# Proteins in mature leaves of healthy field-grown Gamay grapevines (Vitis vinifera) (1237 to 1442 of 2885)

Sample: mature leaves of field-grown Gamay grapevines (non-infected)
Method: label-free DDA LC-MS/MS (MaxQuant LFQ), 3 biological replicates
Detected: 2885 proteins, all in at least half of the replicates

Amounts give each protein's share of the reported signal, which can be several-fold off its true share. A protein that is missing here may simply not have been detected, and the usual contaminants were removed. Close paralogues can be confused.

1237. Small ribosomal subunit protein uS11c (rps11); 29 ppm
1238. Translocon-associated protein subunit beta (VIT_14s0068g01370); 28 ppm
1239. aminobutyraldehyde dehydrogenase (VIT_17s0000g07650); 28 ppm
1240. DUF7880 domain-containing protein (VIT_04s0008g01900); 28 ppm
1241. EF-hand domain-containing protein (VIT_19s0014g01710); 28 ppm
1242. starch synthase (VIT_10s0003g02880); 28 ppm
1243. Isopentenyl-diphosphate delta-isomerase (VIT_19s0015g00180); 28 ppm
1244. Peroxisomal membrane protein PEX14 (VIT_17s0000g08410); 28 ppm
1245. PsbP C-terminal domain-containing protein (VIT_14s0128g00030); 28 ppm
1246. Peptidyl-prolyl cis-trans isomerase (VIT_14s0081g00700); 28 ppm
1247. Uncharacterized protein (VIT_00s2377g00010); 28 ppm
1248. Phosphotransferase (VIT_09s0002g03390); 28 ppm, found in 2 of 3
1249. ADF-H domain-containing protein (VIT_13s0019g00550); 28 ppm
1250. non-specific serine/threonine protein kinase (VIT_03s0038g04210); 28 ppm
1251. 3-dehydroquinate synthase, chloroplastic (VIT_04s0023g03820); 28 ppm
1252. alpha-amylase (VIT_14s0068g00420); 28 ppm
1253. Uncharacterized protein (VITISV_033665); 28 ppm
1254. Stress-response A/B barrel domain-containing protein (VITISV_041107); 28 ppm
1255. Peptide-methionine (R)-S-oxide reductase (VITISV_042367); 28 ppm
1256. Histidinol dehydrogenase, chloroplastic (VIT_18s0166g00300); 28 ppm
1257. Tobamovirus multiplication protein 2A (VIT_02s0012g00560); 28 ppm
1258. Aminoacyl-transfer RNA synthetases class-II family profile domain-containing protein (VIT_03s0088g00500); 28 ppm
1259. Serine hydroxymethyltransferase (VIT_18s0001g07960); 28 ppm
1260. Histone-lysine N-methyltransferase setd3 (VIT_14s0171g00310); 28 ppm
1261. 60S ribosomal protein L21-1 (VIT_08s0007g06890); 28 ppm
1262. 40S ribosomal protein S7 (VITISV_011364); 28 ppm
1263. NAD-dependent epimerase/dehydratase domain-containing protein (VITISV_003948); 28 ppm
1264. Hexosyltransferase (GolS4); 27 ppm
1265. T-complex protein 1 subunit epsilon (VIT_12s0028g00350); 27 ppm
1266. Mce/MlaD domain-containing protein (VITISV_036125); 27 ppm
1267. 26S proteasome regulatory subunit RPN7 (VIT_17s0000g10250); 27 ppm
1268. Acyl-coenzyme A oxidase (VITISV_000871); 27 ppm
1269. RCK N-terminal domain-containing protein (VIT_15s0046g03390); 27 ppm
1270. UDP-glycosyltransferase 83A1 (VITISV_040069); 27 ppm
1271. K(+) efflux antiporter 2, chloroplastic (VIT_15s0046g03380); 27 ppm
1272. Smr domain-containing protein (VIT_00s0194g00270); 27 ppm
1273. ACT domain-containing protein ACR (VIT_13s0147g00220); 27 ppm
1274. Phosphoglycerate mutase-like protein 1 (VIT_15s0021g02050); 27 ppm
1275. Acetolactate synthase (VIT_14s0068g01960); 27 ppm
1276. Peroxisomal and mitochondrial division factor 2 (VIT_12s0142g00180); 27 ppm
1277. Cytochrome P450 97B2, chloroplastic (VIT_03s0017g01930); 27 ppm
1278. Fe2OG dioxygenase domain-containing protein (VIT_03s0063g01150); 27 ppm
1279. Mitochondrial import receptor subunit TOM20 (VIT_14s0068g02030); 27 ppm
1280. Uncharacterized protein (GER6); 27 ppm
1281. Calreticulin (VIT_04s0023g00830); 27 ppm
1282. ATP-dependent (S)-NAD(P)H-hydrate dehydratase (VIT_05s0020g02800); 27 ppm
1283. Inhibitor I9 domain-containing protein (VIT_18s0117g00130); 27 ppm
1284. NAC-A/B domain-containing protein (VIT_08s0040g00600); 27 ppm
1285. NAD(P)H-quinone oxidoreductase subunit I, chloroplastic (ndhI); 27 ppm
1286. Peptide-methionine (R)-S-oxide reductase (VIT_19s0014g00170); 26 ppm
1287. Profilin (VIT_09s0002g03250); 26 ppm
1288. Large ribosomal subunit protein eL14 domain-containing protein (VIT_05s0049g01310); 26 ppm
1289. GTPase Era (VIT_04s0023g02120); 26 ppm
1290. Heat shock cognate 70 kDa protein (VIT_06s0004g04510); 26 ppm
1291. Pyridoxal phosphate homeostasis protein (VIT_19s0090g00910); 26 ppm
1292. 60S ribosomal protein L7-4 (VIT_11s0052g00290); 26 ppm
1293. S-adenosylmethionine synthase 4 (METK4); 26 ppm
1294. Cytochrome b (cob2); 26 ppm
1295. Heat shock 70 kDa protein 17 (VIT_09s0096g00090); 26 ppm
1296. Proteasome subunit beta type (VIT_18s0001g02260); 26 ppm
1297. Mitochondrial phosphate carrier protein 3, mitochondrial (VIT_14s0068g01260); 26 ppm
1298. Uncharacterized protein (VIT_07s0104g00200); 26 ppm
1299. MBD domain-containing protein (VITISV_032961); 26 ppm
1300. non-reducing end alpha-L-arabinofuranosidase (VIT_08s0040g00320); 26 ppm
1301. Bet v I/Major latex protein domain-containing protein (VIT_01s0011g05180); 26 ppm
1302. Divinyl chlorophyllide a 8-vinyl-reductase, chloroplastic (VIT_05s0020g01840); 26 ppm
1303. Lipoxygenase (VIT_06s0004g01470); 26 ppm
1304. 2Fe-2S ferredoxin-type domain-containing protein (VIT_09s0002g04010); 25 ppm
1305. Large ribosomal subunit protein uL18 C-terminal eukaryotes domain-containing protein (VIT_00s0174g00190); 25 ppm
1306. Cytochrome b-c1 complex subunit Rieske, mitochondrial (VIT_14s0068g01030); 25 ppm
1307. L-galactose dehydrogenase (GDH); 25 ppm
1308. HP domain-containing protein (VIT_06s0004g06520); 25 ppm
1309. NADP-dependent oxidoreductase domain-containing protein (VITISV_025505); 25 ppm
1310. 40S ribosomal protein S27 (VITISV_040920); 25 ppm
1311. Serine/threonine-protein phosphatase 6 regulatory subunit 3 (VIT_06s0004g02770); 25 ppm, found in 2 of 3
1312. pyruvate dehydrogenase (acetyl-transferring) (VIT_04s0043g00720); 25 ppm
1313. Myelin-associated oligodendrocyte basic protein (VIT_14s0030g01650); 25 ppm
1314. Uncharacterized protein (CCS); 25 ppm
1315. Uncharacterized protein (VITISV_031886); 25 ppm
1316. Single-stranded DNA binding protein Ssb-like OB fold domain-containing protein (VIT_14s0066g01340); 25 ppm
1317. Band 7 domain-containing protein (VITISV_021053); 25 ppm
1318. 3-hydroxyacyl-[acyl-carrier-protein] dehydratase (VIT_12s0055g01100); 25 ppm
1319. Protein OSB2, chloroplastic (VIT_07s0141g00260); 25 ppm
1320. Reverse transcriptase domain-containing protein (VITISV_030186); 25 ppm
1321. protein-synthesizing GTPase (VIT_10s0042g01220); 25 ppm
1322. Aspartate aminotransferase (VIT_11s0016g03720); 25 ppm
1323. Thioredoxin domain-containing protein (VIT_08s0007g06700); 25 ppm
1324. Thylakoid lumenal 17.9 kDa protein, chloroplastic (VIT_17s0000g01170); 25 ppm
1325. Pectate lyase (Pel); 25 ppm, found in 2 of 3
1326. Branched-chain amino acid aminotransferase (VIT_00s0657g00010); 25 ppm
1327. Peptidyl-prolyl cis-trans isomerase (VIT_04s0023g03190); 24 ppm
1328. MBD domain-containing protein (VIT_11s0016g05580); 24 ppm
1329. Plastid lipid-associated protein/fibrillin conserved domain-containing protein (VIT_15s0048g02190); 24 ppm
1330. 3,4-dihydroxy-2-butanone kinase (VIT_17s0119g00350); 24 ppm
1331. Uncharacterized protein (VIT_03s0091g00230); 24 ppm
1332. RRM domain-containing protein (VIT_05s0029g00440); 24 ppm
1333. Protein ECERIFERUM 2 (VIT_18s0001g07640); 24 ppm
1334. ERBB-3 BINDING PROTEIN 1 (VIT_08s0217g00020); 24 ppm
1335. Photosystem I assembly protein Ycf4 (ycf4); 24 ppm
1336. Beta-glucosidase 11 (VIT_07s0005g00390); 24 ppm
1337. non-specific serine/threonine protein kinase (VIT_10s0092g00590); 24 ppm
1338. 4-alpha-glucanotransferase (VIT_08s0040g00670); 24 ppm
1339. 40S ribosomal protein S12 (VIT_11s0037g00080); 24 ppm
1340. Ribosome maturation factor RimM (VIT_10s0003g02660); 24 ppm
1341. Calcium-dependent phosphotriesterase superfamily protein (VIT_07s0005g01470); 24 ppm
1342. Peptidase M50 domain-containing protein (VIT_13s0067g00390); 24 ppm
1343. CS domain-containing protein (VIT_02s0012g01800); 24 ppm
1344. Eukaryotic translation initiation factor 6 (EIF6); 24 ppm
1345. Elongation factor 1-gamma (VIT_12s0035g01130); 24 ppm
1346. Peroxidase (VIT_06s0004g01240); 24 ppm
1347. Monothiol glutaredoxin-S15, mitochondrial (VIT_09s0002g06040); 24 ppm
1348. Histone H3.3 (VIT_04s0023g03120); 24 ppm
1349. RING-type E3 ubiquitin transferase (VIT_09s0002g05620); 24 ppm, found in 2 of 3
1350. Methylcrotonoyl-CoA carboxylase subunit alpha, mitochondrial (VIT_07s0151g00460); 24 ppm
1351. Glyceraldehyde-3-phosphate dehydrogenase (VIT_01s0010g02460); 24 ppm
1352. Cucumisin (VIT_13s0019g02490); 24 ppm
1353. CAAX prenyl protease (VIT_15s0046g02040); 24 ppm
1354. ChrR-like cupin domain-containing protein (VIT_14s0030g01720); 23 ppm
1355. Membrane-associated 30 kDa protein, chloroplastic (VIT_04s0023g00780); 23 ppm
1356. Importin N-terminal domain-containing protein (VIT_16s0039g02220); 23 ppm
1357. inorganic diphosphatase (VIT_08s0040g02470); 23 ppm
1358. YdbS-like PH domain-containing protein (VIT_01s0026g01930); 23 ppm
1359. Formamidase (VIT_07s0129g00310); 23 ppm
1360. 60S ribosomal protein L37a (VIT_02s0012g00100); 23 ppm
1361. Pyrophosphate--fructose 6-phosphate 1-phosphotransferase subunit beta (PFP-BETA); 23 ppm
1362. Nucleosome assembly protein 12 (VIT_11s0016g02050); 23 ppm
1363. Nucleoid-associated protein (VITISV_010071); 23 ppm
1364. Altered inheritance of mitochondria protein 32 (VIT_14s0066g00450); 23 ppm
1365. Histone H3 (VIT_04s0044g00560); 23 ppm
1366. Uncharacterized protein (VIT_11s0016g03690); 23 ppm
1367. Protein phosphatase (VIT_06s0004g07360); 23 ppm
1368. adenylate kinase (VIT_18s0041g01280); 23 ppm
1369. Peptidylprolyl isomerase (VITISV_024651); 23 ppm
1370. 4-(cytidine 5'-diphospho)-2-C-methyl-D-erythritol kinase (VIT_06s0009g02320); 23 ppm
1371. DNA gyrase subunit B (VIT_08s0007g05120); 23 ppm
1372. Uncharacterized protein (VIT_18s0001g01430); 23 ppm
1373. NAD(P)H-quinone oxidoreductase subunit S, chloroplastic (VIT_02s0025g01470); 23 ppm
1374. PRISE-like Rossmann-fold domain-containing protein (VIT_18s0001g09420); 23 ppm
1375. 26S proteasome non-ATPase regulatory subunit 4 homolog (VIT_04s0023g03620); 23 ppm
1376. NADH dehydrogenase [ubiquinone] 1 alpha subcomplex subunit 12 (VIT_16s0039g02180); 23 ppm
1377. soluble epoxide hydrolase (VIT_07s0005g00700); 23 ppm
1378. Ubiquitin receptor RAD23 (VIT_01s0011g03410); 23 ppm
1379. Large ribosomal subunit protein uL14 (VIT_05s0049g01790); 23 ppm
1380. chlorophyll(ide) b reductase (VIT_01s0010g00590); 23 ppm
1381. Plastid hexose transporter (VIT_14s0006g02720); 23 ppm
1382. TOM1-like protein 1 (VIT_19s0014g00550); 23 ppm
1383. Chloroplast thylakoid membrane (VIT_18s0001g12500); 23 ppm
1384. Putative serine/threonine kinase (VIT_02s0241g00140); 23 ppm
1385. 4-hydroxy-tetrahydrodipicolinate synthase (VIT_15s0048g00750); 23 ppm
1386. Short-chain dehydrogenase TIC 32, chloroplastic (VIT_02s0025g03380); 23 ppm
1387. Uncharacterized protein (VIT_04s0044g01450); 23 ppm
1388. 30S ribosomal protein S6 alpha, chloroplastic (VIT_02s0025g02000); 23 ppm
1389. Ureidoglycolate hydrolase (VIT_13s0019g03680); 22 ppm
1390. Ferrochelatase (VIT_07s0031g03200); 22 ppm
1391. Lon protease homolog, mitochondrial (VIT_14s0060g01230); 22 ppm
1392. Thaumatin-like protein (VIT_02s0025g04270); 22 ppm
1393. Glutamate--tRNA ligase, chloroplastic/mitochondrial (VIT_03s0038g04080); 22 ppm
1394. GST N-terminal domain-containing protein (DHAR); 22 ppm
1395. RNA helicase (VIT_06s0080g00550); 22 ppm
1396. Uncharacterized protein (VIT_09s0054g00720); 22 ppm
1397. Delta(3)-Delta(2)-enoyl-CoA isomerase (VIT_05s0049g00180); 22 ppm
1398. Carbohydrate kinase PfkB domain-containing protein (VIT_08s0007g01640); 22 ppm
1399. Serine/threonine-protein phosphatase (VIT_06s0004g00830); 22 ppm
1400. Stress-response A/B barrel domain-containing protein (VIT_06s0061g01380); 22 ppm
1401. Adenylosuccinate lyase (VITISV_004401); 22 ppm
1402. ABC1 atypical kinase-like domain-containing protein (VIT_17s0000g10260); 22 ppm
1403. NAD-dependent epimerase/dehydratase domain-containing protein (VITISV_004153); 22 ppm
1404. 40S ribosomal protein S24 (VIT_14s0030g01620); 22 ppm
1405. GHMP kinase N-terminal domain-containing protein (VIT_14s0066g00340); 22 ppm
1406. Leucine aminopeptidase (VIT_13s0067g03300); 22 ppm
1407. Peroxidase (VIT_06s0004g01180); 22 ppm
1408. NAD(P)H dehydrogenase (quinone) (VIT_13s0084g00850); 22 ppm
1409. Polyadenylate-binding protein (VIT_18s0001g10170); 22 ppm
1410. Ribokinase (VITISV_007599); 22 ppm
1411. Chlorophyllase (VITISV_044164); 22 ppm
1412. NADH dehydrogenase subunit 7 (nad7); 22 ppm
1413. Acetylornithine deacetylase (VITISV_016426); 22 ppm
1414. Heat shock cognate 70 kDa protein (VIT_06s0004g04470); 22 ppm
1415. Uncharacterized protein (VIT_07s0104g00480); 22 ppm
1416. T-complex protein 1 subunit gamma (VITISV_000290); 22 ppm
1417. uracil phosphoribosyltransferase (VIT_08s0007g01100); 22 ppm
1418. Uncharacterized protein (VIT_03s0038g04350); 22 ppm
1419. Glycerol-3-phosphate dehydrogenase (VITISV_023568); 22 ppm
1420. NADPH-protochlorophyllide oxidoreductase (VIT_19s0014g03160); 22 ppm
1421. NAD(P)H-hydrate epimerase (VIT_18s0001g07100); 22 ppm
1422. phosphoenolpyruvate carboxykinase (ATP) (VIT_00s1995g00010); 22 ppm
1423. Rubredoxin (VIT_14s0030g01590); 22 ppm
1424. Bet v I/Major latex protein domain-containing protein (pr10.7); 22 ppm
1425. Pyruvate dehydrogenase E1 component subunit alpha (VIT_09s0018g01940); 21 ppm
1426. Peptidylprolyl isomerase (VIT_03s0017g01060); 21 ppm
1427. fructokinase (VIT_05s0102g00710); 21 ppm
1428. Rubredoxin-like domain-containing protein (VITISV_016717); 21 ppm
1429. Phenylalanine ammonia-lyase (VIT_08s0040g01710); 21 ppm
1430. DM2 domain-containing protein (VIT_03s0091g00430); 21 ppm
1431. Cytochrome b5 heme-binding domain-containing protein (VIT_16s0098g01230); 21 ppm
1432. Mg-protoporphyrin IX chelatase (VIT_06s0061g00010); 21 ppm
1433. Plasma membrane ATPase (VITISV_027896); 21 ppm, found in 2 of 3
1434. Xylulose kinase (VIT_18s0001g08260); 21 ppm
1435. ATP synthase subunit epsilon, mitochondrial (VIT_09s0018g01930); 21 ppm
1436. UspA domain-containing protein (VIT_03s0038g04750); 21 ppm
1437. arginase (VIT_15s0048g00420); 21 ppm
1438. Ras-related protein RABB1b (VIT_14s0066g00180); 21 ppm
1439. Uncharacterized protein (VIT_12s0059g01150); 21 ppm
1440. Lysine--tRNA ligase (VIT_06s0004g00400); 21 ppm
1441. Geranylgeranyl pyrophosphate synthase, chloroplastic (VITISV_032031); 21 ppm
1442. UBA domain-containing protein (VITISV_018156); 21 ppm